Title: STK10 (Serine/threonine kinase 10), Chlorocebus sabaeus

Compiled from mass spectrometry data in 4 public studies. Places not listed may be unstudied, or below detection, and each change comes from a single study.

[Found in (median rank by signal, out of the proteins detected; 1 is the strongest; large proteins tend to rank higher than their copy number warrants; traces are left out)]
COS-7 cells | rank 3100 of 7900 (1 study)
Vero E6 cells | rank 2600 of 5100 (2 studies, 2000 to 3300)
Vero E6 cells (Chlorocebus sabaeus with Severe acute respiratory syndrome coronavirus 2) | rank 2900 of 4400 (3 studies, 2300 to 2900)